## Ankyrin repeat domain 28b (ankrd28b), Danio rerio

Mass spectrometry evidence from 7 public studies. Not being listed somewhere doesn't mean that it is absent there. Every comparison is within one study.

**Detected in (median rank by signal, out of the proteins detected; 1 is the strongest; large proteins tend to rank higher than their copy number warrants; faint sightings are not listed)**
- sperm | no. 1100 of 4700 (1 study)
- embryo | no. 2200 of 7700 (1 study)
- PAC2 cells | no. 3000 of 6400 (1 study)
- atrium | no. 2700 of 5300 (1 study)
- ventricle | no. 3000 of 5000 (1 study)
- larval trunk | no. 3600 of 6800 (1 study)
- liver | no. 3300 of 5200 (1 study)
- larva | no. 4100 of 6000 (1 study)